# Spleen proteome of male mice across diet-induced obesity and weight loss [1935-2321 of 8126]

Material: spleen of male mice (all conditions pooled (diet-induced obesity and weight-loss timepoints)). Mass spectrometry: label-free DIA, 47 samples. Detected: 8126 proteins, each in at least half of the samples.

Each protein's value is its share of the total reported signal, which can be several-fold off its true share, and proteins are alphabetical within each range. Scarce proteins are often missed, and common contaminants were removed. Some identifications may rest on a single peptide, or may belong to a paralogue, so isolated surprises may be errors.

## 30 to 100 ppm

| gene name | protein id | description |
| --- | --- | --- |
| Aak1 | Q3UHJ0 | AP2-associated protein kinase 1 |
| Abcg3 | Q99P81 | ATP-binding cassette sub-family G member 3 |
| Abi1 | Q8CBW3 | Abl interactor 1 |
| Acap2 | Q6ZQK5 | Arf-GAP with coiled-coil, ANK repeat and PH domain-containing protein 2 |
| Acox3 | Q9EPL9 | Peroxisomal acyl-coenzyme A oxidase 3 |
| Acp2 | P24638 | Lysosomal acid phosphatase |
| Acsl4 | Q9QUJ7 | Long-chain-fatty-acid--CoA ligase 4 |
| Acsl5 | Q8JZR0 | Long-chain-fatty-acid--CoA ligase 5 |
| Actl6b | Q99MR0 | Actin-like protein 6B |
| Actr1b | Q8R5C5 | Beta-centractin |
| Add2 | Q9QYB8 | Beta-adducin |
| Adgre1 | Q61549 | Adhesion G protein-coupled receptor E1 |
| Adss1 | P28650 | Adenylosuccinate synthetase isozyme 1 |
| Afg3l2 | Q8JZQ2 | Mitochondrial inner membrane m-AAA protease component AFG3L2 |
| Aip | O08915 | AH receptor-interacting protein |
| Akr1b7 | P21300 | Aldo-keto reductase family 1 member B7 |
| Akr7a2 | Q8CG76 | Aflatoxin B1 aldehyde reductase member 2 |
| Aldh6a1 | Q9EQ20 | Methylmalonate-semialdehyde/malonate-semialdehyde dehydrogenase [acylating], mitochondrial |
| Aldh7a1 | Q9DBF1 | Alpha-aminoadipic semialdehyde dehydrogenase |
| Alg2 | Q9DBE8 | Alpha-1,3/1,6-mannosyltransferase ALG2 |
| Alox5ap | P30355 | Arachidonate 5-lipoxygenase-activating protein |
| Ankrd44 | B2RXR6 | Serine/threonine-protein phosphatase 6 regulatory ankyrin repeat subunit B |
| Apobec3 | Q99J72 | DNA dC->dU-editing enzyme APOBEC-3 |
| Appl1 | Q8K3H0 | DCC-interacting protein 13-alpha |
| Arhgef2 | Q60875 | Rho guanine nucleotide exchange factor 2 |
| Arid1a | A2BH40 | AT-rich interactive domain-containing protein 1A |
| Arl3 | Q9WUL7 | ADP-ribosylation factor-like protein 3 |
| Armc10 | Q9D0L7 | Armadillo repeat-containing protein 10 |
| Arpc1a | Q9R0Q6 | Actin-related protein 2/3 complex subunit 1A |
| Arr3 | Q9EQP6 | Arrestin-C |
| Arsa | P50428 | Arylsulfatase A |
| Arsb | P50429 | Arylsulfatase B |
| As3mt | Q91WU5 | Arsenite methyltransferase |
| Atg7 | Q9D906 | Ubiquitin-like modifier-activating enzyme ATG7 |
| Atp2b1 | G5E829 | Plasma membrane calcium-transporting ATPase 1 |
| Atp6v1f | Q9D1K2 | V-type proton ATPase subunit F |
| Atxn2l | Q7TQH0 | Ataxin-2-like protein |
| Aup1 | P70295 | Lipid droplet-regulating VLDL assembly factor AUP1 |
| Babam1 | Q3UI43 | BRISC and BRCA1-A complex member 1 |
| Bacc1 | Q9DCT6 | BPTF-associated chromatin complex component 1 |
| Bcas2 | Q9D287 | Pre-mRNA-splicing factor SPF27 |
| Bcl7a | Q9CXE2 | B-cell CLL/lymphoma 7 protein family member A |
| Bphl | Q8R164 | Serine hydrolase BPHL |
| Bst2 | Q8R2Q8 | Bone marrow stromal antigen 2 |
| Btk | P35991 | Tyrosine-protein kinase BTK |
| Bud31 | Q6PGH1 | Protein BUD31 homolog |
| Bysl | O54825 | Bystin |
| Bzw2 | Q91VK1 | eIF5-mimic protein 1 |
| C4b | P01029 | Complement C4-B |
| Cars1 | Q9ER72 | Cysteine--tRNA ligase, cytoplasmic |
| Cav1 | P49817 | Caveolin-1 |
| Cbl | P22682 | E3 ubiquitin-protein ligase CBL |
| Cbx1 | P83917 | Chromobox protein homolog 1 |
| Ccdc47 | Q9D024 | PAT complex subunit CCDC47 |
| Ccl21a/Ccl21b/Ccl21c | P84444 | C-C motif chemokine 21a |
| Cd209b | Q8CJ91 | CD209 antigen-like protein B |
| Cd53 | Q61451 | Leukocyte surface antigen CD53 |
| Cdv3 | Q4VAA2 | Protein CDV3 |
| Cela1 | Q91X79 | Chymotrypsin-like elastase family member 1 |
| Cenpv | Q9CXS4 | Centromere protein V |
| Cfh | P06909 | Complement factor H |
| Cggbp1 | Q8BHG9 | CGG triplet repeat-binding protein 1 |
| Chchd2 | Q9D1L0 | Coiled-coil-helix-coiled-coil-helix domain-containing protein 2 |
| Chmp1a | Q921W0 | Charged multivesicular body protein 1a |
| Chmp2a | Q9DB34 | Charged multivesicular body protein 2a |
| Chtop | Q9CY57 | Chromatin target of PRMT1 protein |
| Cltb | Q6IRU5 | Clathrin light chain B |
| Cmas | Q99KK2 | N-acylneuraminate cytidylyltransferase |
| Cnn3 | Q9DAW9 | Calponin-3 |
| Col6a5 | A6H584 | Collagen alpha-5(VI) chain |
| Copg2 | Q9QXK3 | Coatomer subunit gamma-2 |
| Cops8 | Q8VBV7 | COP9 signalosome complex subunit 8 |
| Cpsf1 | Q9EPU4 | Cleavage and polyadenylation specificity factor subunit 1 |
| Cpt2 | P52825 | Carnitine O-palmitoyltransferase 2, mitochondrial |
| Cr2 | P19070 | Complement receptor type 2 |
| Creb1 | Q01147 | Cyclic AMP-responsive element-binding protein 1 |
| Crk | Q64010 | Adapter molecule crk |
| Csde1 | Q91W50 | Cold shock domain-containing protein E1 |
| Csnk1a1 | Q8BK63 | Casein kinase I isoform alpha |
| Cst3 | P21460 | Cystatin-C |
| Cstf3 | Q99LI7 | Cleavage stimulation factor subunit 3 |
| Ctcf | Q61164 | Transcriptional repressor CTCF |
| Ctps1 | P70698 | CTP synthase 1 |
| Ctsg | P28293 | Cathepsin G |
| Cul1 | Q9WTX6 | Cullin-1 |
| Cuta | Q9CQ89 | Protein CutA |
| Cutc | Q9D8X1 | Copper homeostasis protein cutC homolog |
| Cyp4b1 | Q64462 | Cytochrome P450 4B1 |
| Cyth1 | Q9QX11 | Cytohesin-1 |
| Cyth4 | Q80YW0 | Cytohesin-4 |
| Czib | Q8BHG2 | CXXC motif containing zinc binding protein |
| Dctn3 | Q9Z0Y1 | Dynactin subunit 3 |
| Dctn4 | Q8CBY8 | Dynactin subunit 4 |
| Dcun1d1 | Q9QZ73 | DCN1-like protein 1 |
| Ddah2 | Q99LD8 | Putative hydrolase DDAH2 |
| Desi1 | Q9CQT7 | Desumoylating isopeptidase 1 |
| Dhfr | P00375 | Dihydrofolate reductase |
| Dis3 | Q9CSH3 | Exosome complex exonuclease RRP44 |
| Dlg1 | Q811D0 | Disks large homolog 1 |
| Dnajb4 | Q9D832 | DnaJ homolog subfamily B member 4 |
| Dnajc2 | P54103 | DnaJ homolog subfamily C member 2 |
| Dnajc3 | Q91YW3 | DnaJ homolog subfamily C member 3 |
| Dnmt1 | P13864 | DNA (cytosine-5)-methyltransferase 1 |
| Dpf2 | Q61103 | Zinc finger protein ubi-d4 |
| Dync1i2 | O88487 | Cytoplasmic dynein 1 intermediate chain 2 |
| Ech1 | O35459 | Delta(3,5)-Delta(2,4)-dienoyl-CoA isomerase, mitochondrial |
| Ecpas | Q6PDI5 | Proteasome adapter and scaffold protein ECM29 |
| Edc4 | Q3UJB9 | Enhancer of mRNA-decapping protein 4 |
| Eef1e1 | Q9D1M4 | Eukaryotic translation elongation factor 1 epsilon-1 |
| Eefsec | Q9JHW4 | Selenocysteine-specific elongation factor |
| Eif2b4 | Q61749 | Translation initiation factor eIF2B subunit delta |
| Eif2s3x | Q9Z0N1 | Eukaryotic translation initiation factor 2 subunit 3, X-linked |
| Eif3k | Q9DBZ5 | Eukaryotic translation initiation factor 3 subunit K |
| Eif4a2 | P10630 | Eukaryotic initiation factor 4A-II |
| Emc1 | Q8C7X2 | ER membrane protein complex subunit 1 |
| Endod1 | Q8C522 | Endonuclease domain-containing 1 protein |
| Erg28 | Q9ERY9 | Ergosterol biosynthetic protein 28 homolog |
| Ergic1 | Q9DC16 | Endoplasmic reticulum-Golgi intermediate compartment protein 1 |
| Ero1a | Q8R180 | ERO1-like protein alpha |
| Ero1b | Q8R2E9 | ERO1-like protein beta |
| Exoc1 | Q8R3S6 | Exocyst complex component 1 |
| Faf2 | Q3TDN2 | FAS-associated factor 2 |
| Fam98a | Q3TJZ6 | Protein FAM98A |
| Fdxr | Q61578 | NADPH:adrenodoxin oxidoreductase, mitochondrial |
| Fgd2 | Q8BY35 | FYVE, RhoGEF and PH domain-containing protein 2 |
| Fip1l1 | Q9D824 | Pre-mRNA 3'-end-processing factor FIP1 |
| Fkbp15 | Q6P9Q6 | FK506-binding protein 15 |
| Fmnl2 | A2APV2 | Formin-like protein 2 |
| Fmod | P50608 | Fibromodulin |
| Fundc2 | Q9D6K8 | FUN14 domain-containing protein 2 |
| Gabarap | Q9DCD6 | Gamma-aminobutyric acid receptor-associated protein |
| Galm | Q8K157 | Galactose mutarotase |
| Gbp3 | Q61107 | Guanylate-binding protein 3 |
| Gcc1 | Q9D4H2 | GRIP and coiled-coil domain-containing protein 1 |
| Glipr2 | Q9CYL5 | Golgi-associated plant pathogenesis-related protein 1 |
| Glrx5 | Q80Y14 | Glutaredoxin-related protein 5, mitochondrial |
| Gmip | Q6PGG2 | GEM-interacting protein |
| Gnai3 | Q9DC51 | Guanine nucleotide-binding protein G(i) subunit alpha-3 |
| Gp5 | O08742 | Platelet glycoprotein V |
| Gpsm3 | Q3U1Z5 | G-protein-signaling modulator 3 |
| Grap2 | O89100 | GRB2-related adaptor protein 2 |
| Grpel1 | Q99LP6 | GrpE protein homolog 1, mitochondrial |
| Gsdmd | Q9D8T2 | Gasdermin-D |
| Gspt1 | Q8R050 | Eukaryotic peptide chain release factor GTP-binding subunit ERF3A |
| Gstm3 | P19639 | Glutathione S-transferase Mu 3 |
| Gtf2f2 | Q8R0A0 | General transcription factor IIF subunit 2 |
| Gtpbp4 | Q99ME9 | GTP-binding protein 4 |
| H2ax | P27661 | Histone H2AX |
| Hdhd2 | Q3UGR5 | Haloacid dehalogenase-like hydrolase domain-containing protein 2 |
| Hmgn5 | Q9JL35 | High mobility group nucleosome-binding domain-containing protein 5 |
| Hnrnph2 | P70333 | Heterogeneous nuclear ribonucleoprotein H2 |
| Hpca | P84075 | Neuron-specific calcium-binding protein hippocalcin |
| Hsf1 | P38532 | Heat shock factor protein 1 |
| Hspa14 | Q99M31 | Heat shock 70 kDa protein 14 |
| Htra2 | Q9JIY5 | Serine protease HTRA2, mitochondrial |
| Idi1 | P58044 | Isopentenyl-diphosphate Delta-isomerase 1 |
| Ifi203 | O35368 | Interferon-activable protein 203 |
| Ifi30 | Q9ESY9 | Gamma-interferon-inducible lysosomal thiol reductase |
| Ifi35 | Q9D8C4 | Interferon-induced 35 kDa protein homolog |
| Ifitm3 | Q9CQW9 | Interferon-induced transmembrane protein 3 |
| Igbp1 | Q61249 | Immunoglobulin-binding protein 1 |
| Iglc2 | P01844 | Ig lambda-2 chain C region |
| Ik | Q9Z1M8 | Protein Red |
| Impdh1 | P50096 | Inosine-5'-monophosphate dehydrogenase 1 |
| Inf2 | Q0GNC1 | Inverted formin-2 |
| Ipo9 | Q91YE6 | Importin-9 |
| Iqgap2 | Q3UQ44 | Ras GTPase-activating-like protein IQGAP2 |
| Itga6 | Q61739 | Integrin alpha-6 |
| Itih1 | Q61702 | Inter-alpha-trypsin inhibitor heavy chain H1 |
| Itih4 | A6X935 | Inter alpha-trypsin inhibitor, heavy chain 4 |
| Kif19 | Q99PT9 | Kinesin-like protein KIF19 |
| Kif1b | Q60575 | Kinesin-like protein KIF1B |
| Kif2a | P28740 | Kinesin-like protein KIF2A |
| Kpna1 | Q60960 | Importin subunit alpha-5 |
| Krt19 | P19001 | Keratin, type I cytoskeletal 19 |
| Lactb | Q9EP89 | Serine beta-lactamase-like protein LACTB, mitochondrial |
| Lamtor1 | Q9CQ22 | Ragulator complex protein LAMTOR1 |
| Lamtor5 | Q9D1L9 | Ragulator complex protein LAMTOR5 |
| Larp1 | Q6ZQ58 | La-related protein 1 |
| Letm1 | Q9Z2I0 | Mitochondrial proton/calcium exchanger protein |
| Lig1 | P37913 | DNA ligase 1 |
| Lmf2 | Q8C3X8 | Lipase maturation factor 2 |
| Lpcat2 | Q8BYI6 | Lysophosphatidylcholine acyltransferase 2 |
| Lpcat3 | Q91V01 | Lysophospholipid acyltransferase 5 |
| Mad2l1 | Q9Z1B5 | Mitotic spindle assembly checkpoint protein MAD2A |
| Magt1 | Q9CQY5 | Dolichyl-diphosphooligosaccharide--protein glycosyltransferase subunit MAGT1 |
| Man1a1 | P45700 | Mannosyl-oligosaccharide 1,2-alpha-mannosidase IA |
| Manba | Q8K2I4 | Beta-mannosidase |
| Map1s | Q8C052 | Microtubule-associated protein 1S |
| Map4 | P27546 | Microtubule-associated protein 4 |
| Mcpt4 | P21812 | Mast cell protease 4 |
| Metap1d | Q9CPW9 | Methionine aminopeptidase 1D, mitochondrial |
| Mfsd10 | Q9D2V8 | Major facilitator superfamily domain-containing protein 10 |
| Mgst3 | Q9CPU4 | Glutathione S-transferase 3, mitochondrial |
| Mmp9 | P41245 | Matrix metalloproteinase-9 |
| Mmrn1 | B2RPV6 | Multimerin-1 |
| Msh2 | P43247 | DNA mismatch repair protein Msh2 |
| Msh6 | P54276 | DNA mismatch repair protein Msh6 |
| Msi2 | Q920Q6 | RNA-binding protein Musashi homolog 2 |
| Mtnd1 | P03888 | NADH-ubiquinone oxidoreductase chain 1 |
| Mtnd4 | P03911 | NADH-ubiquinone oxidoreductase chain 4 |
| Myadm | O35682 | Myeloid-associated differentiation marker |
| Mydgf | Q9CPT4 | Myeloid-derived growth factor |
| Myo1e | E9Q634 | Unconventional myosin-Ie |
| Nat2 | P50295 | Arylamine N-acetyltransferase 2 |
| Nckap1 | P28660 | Nck-associated protein 1 |
| Ncoa5 | Q91W39 | Nuclear receptor coactivator 5 |
| Ncstn | P57716 | Nicastrin |
| Ndrg1 | Q62433 | Protein NDRG1 |
| Ndufa1 | O35683 | NADH dehydrogenase [ubiquinone] 1 alpha subcomplex subunit 1 |
| Ndufa6 | Q9CQZ5 | NADH dehydrogenase [ubiquinone] 1 alpha subcomplex subunit 6 |
| Ndufb10 | Q9DCS9 | NADH dehydrogenase [ubiquinone] 1 beta subcomplex subunit 10 |
| Ndufb8 | Q9D6J5 | NADH dehydrogenase [ubiquinone] 1 beta subcomplex subunit 8, mitochondrial |
| Ndufb9 | Q9CQJ8 | NADH dehydrogenase [ubiquinone] 1 beta subcomplex subunit 9 |
| Ndufs4 | Q9CXZ1 | NADH dehydrogenase [ubiquinone] iron-sulfur protein 4, mitochondrial |
| Ndufs5 | Q99LY9 | NADH dehydrogenase [ubiquinone] iron-sulfur protein 5 |
| Ndufs6 | P52503 | NADH dehydrogenase [ubiquinone] iron-sulfur protein 6, mitochondrial |
| Nek7 | Q9ES74 | Serine/threonine-protein kinase Nek7 |
| Nfyc | P70353 | Nuclear transcription factor Y subunit gamma |
| Nipsnap2 | O55126 | Protein NipSnap homolog 2 |
| Nme3 | Q9WV85 | Nucleoside diphosphate kinase 3 |
| Nmt2 | O70311 | Glycylpeptide N-tetradecanoyltransferase 2 |
| Nol3 | Q9D1X0 | Nucleolar protein 3 |
| Nolc1 | E9Q5C9 | Nucleolar and coiled-body phosphoprotein 1 |
| Nploc4 | P60670 | Nuclear protein localization protein 4 homolog |
| Npm3 | Q9CPP0 | Nucleoplasmin-3 |
| Nptn | P97300 | Neuroplastin |
| Nrdc | Q8BHG1 | Nardilysin |
| Nrf1 | Q9WU00 | Nuclear respiratory factor 1 |
| Nt5c3a | Q9D020 | Cytosolic 5'-nucleotidase 3A |
| Nt5dc1 | Q8C5P5 | 5'-nucleotidase domain-containing protein 1 |
| Nt5e | Q61503 | 5'-nucleotidase |
| Ntpcr | Q9CQA9 | Cancer-related nucleoside-triphosphatase homolog |
| Nudcd2 | Q9CQ48 | NudC domain-containing protein 2 |
| Nudt3 | Q9JI46 | Diphosphoinositol polyphosphate phosphohydrolase 1 |
| Nup155 | Q99P88 | Nuclear pore complex protein Nup155 |
| Nup54 | Q8BTS4 | Nuclear pore complex protein Nup54 |
| Oard1 | Q8R5F3 | ADP-ribose glycohydrolase OARD1 |
| Ogt | Q8CGY8 | UDP-N-acetylglucosamine--peptide N-acetylglucosaminyltransferase 110 kDa subunit |
| Osbp | Q3B7Z2 | Oxysterol-binding protein 1 |
| P01638 | P01638 | Ig kappa chain V-V region L6 |
| P01664 | P01664 | Ig kappa chain V-III region CBPC 101 |
| P01723 | P01723 | Ig lambda-1 chain V region |
| P01786 | P01786 | Ig heavy chain V region MOPC 47A |
| Pak1 | O88643 | Serine/threonine-protein kinase PAK 1 |
| Pals2 | Q9JLB0 | Protein PALS2 |
| Parp9 | Q8CAS9 | Protein mono-ADP-ribosyltransferase PARP9 |
| Parvg | Q9ERD8 | Gamma-parvin |
| Pbdc1 | Q9D0B6 | Protein PBDC1 |
| Pck1 | Q9Z2V4 | Phosphoenolpyruvate carboxykinase, cytosolic [GTP] |
| Pcmt1 | P23506 | Protein-L-isoaspartate(D-aspartate) O-methyltransferase |
| Pde12 | Q3TIU4 | 2',5'-phosphodiesterase 12 |
| Pdk1 | Q8BFP9 | [Pyruvate dehydrogenase (acetyl-transferring)] kinase isozyme 1, mitochondrial |
| Pdlim4 | P70271 | PDZ and LIM domain protein 4 |
| Pds5b | Q4VA53 | Sister chromatid cohesion protein PDS5 homolog B |
| Pgam5 | Q8BX10 | Serine/threonine-protein phosphatase PGAM5, mitochondrial |
| Pgm3 | Q9CYR6 | Phosphoacetylglucosamine mutase |
| Pik3ap1 | Q9EQ32 | Phosphoinositide 3-kinase adapter protein 1 |
| Pik3c3 | Q6PF93 | Phosphatidylinositol 3-kinase catalytic subunit type 3 |
| Pik3r4 | Q8VD65 | Phosphoinositide 3-kinase regulatory subunit 4 |
| Pip4p1 | Q3TWL2 | Type 1 phosphatidylinositol 4,5-bisphosphate 4-phosphatase |
| Pitrm1 | Q8K411 | Presequence protease, mitochondrial |
| Pkn1 | P70268 | Serine/threonine-protein kinase N1 |
| Pla2g15 | Q8VEB4 | Lysosomal phospholipase A and acyltransferase |
| Plekha2 | Q9ERS5 | Pleckstrin homology domain-containing family A member 2 |
| Plvap | Q91VC4 | Plasmalemma vesicle-associated protein |
| Pmpca | Q9DC61 | Mitochondrial-processing peptidase subunit alpha |
| Pnkp | Q9JLV6 | Bifunctional polynucleotide phosphatase/kinase |
| Polr2a | P08775 | DNA-directed RNA polymerase II subunit RPB1 |
| Polr2e | Q80UW8 | DNA-directed RNA polymerases I, II, and III subunit RPABC1 |
| Polr2h | Q923G2 | DNA-directed RNA polymerases I, II, and III subunit RPABC3 |
| Pon3 | Q62087 | Serum paraoxonase/lactonase 3 |
| Ppa2 | Q91VM9 | Inorganic pyrophosphatase 2, mitochondrial |
| Ppm1f | Q8CGA0 | Protein phosphatase 1F |
| Ppme1 | Q8BVQ5 | Protein phosphatase methylesterase 1 |
| Ppox | P51175 | Protoporphyrinogen oxidase |
| Ppp1r14a | Q91VC7 | Protein phosphatase 1 regulatory subunit 14A |
| Ppp1r18 | Q8BQ30 | Phostensin |
| Ppp1r9b | Q6R891 | Neurabin-2 |
| Ppp2r5c | Q60996 | Serine/threonine-protein phosphatase 2A 56 kDa regulatory subunit gamma isoform |
| Ppp3r1 | Q63810 | Calcineurin subunit B type 1 |
| Ppp4r3a | Q6P2K6 | Serine/threonine-protein phosphatase 4 regulatory subunit 3A |
| Ppp6c | Q9CQR6 | Serine/threonine-protein phosphatase 6 catalytic subunit |
| Ppt2 | O35448 | Lysosomal thioesterase PPT2 |
| Pqbp1 | Q91VJ5 | Polyglutamine-binding protein 1 |
| Prkag1 | O54950 | 5'-AMP-activated protein kinase subunit gamma-1 |
| Prpf3 | Q922U1 | U4/U6 small nuclear ribonucleoprotein Prp3 |
| Prpf38a | Q4FK66 | Pre-mRNA-splicing factor 38A |
| Prpf4 | Q9DAW6 | U4/U6 small nuclear ribonucleoprotein Prp4 |
| Prrc1 | Q3UPH1 | Protein PRRC1 |
| Prxl2a | Q9CYH2 | Peroxiredoxin-like 2A |
| Psmf1 | Q8BHL8 | Proteasome inhibitor PI31 subunit |
| Ptges2 | Q8BWM0 | Prostaglandin E synthase 2 |
| Ptprj | Q64455 | Receptor-type tyrosine-protein phosphatase eta |
| Pygl | Q9ET01 | Glycogen phosphorylase, liver form |
| Rab27a | Q9ERI2 | Ras-related protein Rab-27A |
| Rab35 | Q6PHN9 | Ras-related protein Rab-35 |
| Rab4b | Q91ZR1 | Ras-related protein Rab-4B |
| Rab5b | P61021 | Ras-related protein Rab-5B |
| Rab8b | P61028 | Ras-related protein Rab-8B |
| Rab9a | Q9R0M6 | Ras-related protein Rab-9A |
| Rabep1 | O35551 | Rab GTPase-binding effector protein 1 |
| Rabep2 | Q91WG2 | Rab GTPase-binding effector protein 2 |
| Rabif | Q91X96 | Guanine nucleotide exchange factor MSS4 |
| Rassf2 | Q8BMS9 | Ras association domain-containing protein 2 |
| Raver1 | Q9CW46 | Ribonucleoprotein PTB-binding 1 |
| Rbbp9 | O88851 | Serine hydrolase RBBP9 |
| Rbm12 | Q8R4X3 | RNA-binding protein 12 |
| Rbm22 | Q8BHS3 | Pre-mRNA-splicing factor RBM22 |
| Rbmxl1 | Q91VM5 | RNA binding motif protein, X-linked-like-1 |
| Rcn3 | Q8BH97 | Reticulocalbin-3 |
| Reg1 | P43137 | Lithostathine-1 |
| Renbp | P82343 | N-acylglucosamine 2-epimerase |
| Rer1 | Q9CQU3 | Protein RER1 |
| Rexo2 | Q9D8S4 | Oligoribonuclease, mitochondrial |
| Rfc3 | Q8R323 | Replication factor C subunit 3 |
| Rftn1 | Q6A0D4 | Raftlin |
| Rnmt | Q9D0L8 | mRNA cap guanine-N(7) methyltransferase |
| Rraga | Q80X95 | Ras-related GTP-binding protein A |
| Rragc | Q99K70 | Ras-related GTP-binding protein C |
| Rras | P10833 | Ras-related protein R-Ras |
| Sardh | Q99LB7 | Sarcosine dehydrogenase, mitochondrial |
| Selenot | P62342 | Thioredoxin reductase-like selenoprotein T |
| Selplg | Q62170 | P-selectin glycoprotein ligand 1 |
| Serpine2 | Q07235 | Glia-derived nexin |
| Sf3b5 | Q923D4 | Splicing factor 3B subunit 5 |
| Sgta | Q8BJU0 | Small glutamine-rich tetratricopeptide repeat-containing protein alpha |
| Sh3gl1 | Q62419 | Endophilin-A2 |
| Shmt1 | P50431 | Serine hydroxymethyltransferase, cytosolic |
| Siglec1 | Q62230 | Sialoadhesin |
| Skap2 | Q3UND0 | Src kinase-associated phosphoprotein 2 |
| Skp1 | Q9WTX5 | S-phase kinase-associated protein 1 |
| Slc25a24 | Q8BMD8 | Mitochondrial adenyl nucleotide antiporter SLC25A24 |
| Slc29a1 | Q9JIM1 | Equilibrative nucleoside transporter 1 |
| Slmap | Q3URD3 | Sarcolemmal membrane-associated protein |
| Sltm | Q8CH25 | SAFB-like transcription modulator |
| Smarca4 | Q3TKT4 | SWI/SNF-related matrix-associated actin-dependent regulator of chromatin subfamily A member 4 |
| Smarcb1 | Q9Z0H3 | SWI/SNF-related matrix-associated actin-dependent regulator of chromatin subfamily B member 1 |
| Smarce1 | O54941 | SWI/SNF-related matrix-associated actin-dependent regulator of chromatin subfamily E member 1 |
| Smc6 | Q924W5 | Structural maintenance of chromosomes protein 6 |
| Snap23 | O09044 | Synaptosomal-associated protein 23 |
| Snap29 | Q9ERB0 | Synaptosomal-associated protein 29 |
| Snw1 | Q9CSN1 | SNW domain-containing protein 1 |
| Spn | P15702 | Leukosialin |
| Srsf6 | Q3TWW8 | Serine/arginine-rich splicing factor 6 |
| Stab2 | Q8R4U0 | Stabilin-2 |
| Stxbp2 | Q64324 | Syntaxin-binding protein 2 |
| Stxbp3 | Q60770 | Syntaxin-binding protein 3 |
| Susd2 | Q9DBX3 | Sushi domain-containing protein 2 |
| Tapbpl | Q8VD31 | Tapasin-related protein |
| Tbc1d15 | Q9CXF4 | TBC1 domain family member 15 |
| Tbxas1 | P36423 | Thromboxane-A synthase |
| Tgfb1i1 | Q62219 | Transforming growth factor beta-1-induced transcript 1 protein |
| Thop1 | Q8C1A5 | Thimet oligopeptidase |
| Tial1 | P70318 | Nucleolysin TIAR |
| Timm10 | P62073 | Mitochondrial import inner membrane translocase subunit Tim10 |
| Timm13 | P62075 | Mitochondrial import inner membrane translocase subunit Tim13 |
| Tm9sf2 | P58021 | Transmembrane 9 superfamily member 2 |
| Tm9sf4 | Q8BH24 | Transmembrane 9 superfamily member 4 |
| Tmem167a | Q9CR64 | Protein kish-A |
| Tmem254 | P0DN89 | Transmembrane protein 254 |
| Tmem33 | Q9CR67 | Transmembrane protein 33 |
| Tmem35a | Q9D328 | Novel acetylcholine receptor chaperone |
| Tmem65 | Q4VAE3 | Transmembrane protein 65 |
| Tmod1 | P49813 | Tropomodulin-1 |
| Trappc4 | Q9ES56 | Trafficking protein particle complex subunit 4 |
| Treml1 | Q8K558 | Trem-like transcript 1 protein |
| Trmt11 | Q9CWH5 | tRNA (guanine(10)-N(2))-methyltransferase TRMT11 |
| Trmt112 | Q9DCG9 | Multifunctional methyltransferase subunit TRM112-like protein |
| Tspo | P50637 | Translocator protein |
| Tubg1 | P83887 | Tubulin gamma-1 chain |
| Txndc12 | Q9CQU0 | Thioredoxin domain-containing protein 12 |
| Ube3a | O08759 | Ubiquitin-protein ligase E3A |
| Ubfd1 | Q78JW9 | Ubiquitin domain-containing protein UBFD1 |
| Ubr4 | A2AN08 | E3 ubiquitin-protein ligase UBR4 |
| Unc93b1 | Q8VCW4 | Protein unc-93 homolog B1 |
| Uros | P51163 | Uroporphyrinogen-III synthase |
| Vps16 | Q920Q4 | Vacuolar protein sorting-associated protein 16 homolog |
| Vps35l | Q8BWQ6 | VPS35 endosomal protein-sorting factor-like |
| Vps36 | Q91XD6 | Vacuolar protein-sorting-associated protein 36 |
| Vrk3 | Q8K3G5 | Serine/threonine-protein kinase VRK3 |
| Vti1b | O88384 | Vesicle transport through interaction with t-SNAREs homolog 1B |
| Xab2 | Q9DCD2 | Pre-mRNA-splicing factor SYF1 |
| Xpnpep1 | Q6P1B1 | Xaa-Pro aminopeptidase 1 |
| Xrcc6 | P23475 | X-ray repair cross-complementing protein 6 |
| Ybx3 | Q9JKB3 | Y-box-binding protein 3 |
| Yy1 | Q00899 | Transcriptional repressor protein YY1 |